== Krt32 (Keratin, type I cuticular Ha2) in Mus musculus ==

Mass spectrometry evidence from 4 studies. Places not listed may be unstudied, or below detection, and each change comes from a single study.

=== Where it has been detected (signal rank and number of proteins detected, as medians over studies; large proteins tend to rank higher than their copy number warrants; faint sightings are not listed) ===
* skin	rank 1600 of 5400 (2 studies, 1100 to 2200)
* forepaw	rank 970 of 1800 (1 study)

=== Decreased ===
* imiquimod with vehicle gel vs vehicle gel only — back skin of adult mice — quantified only in vehicle control (n=6)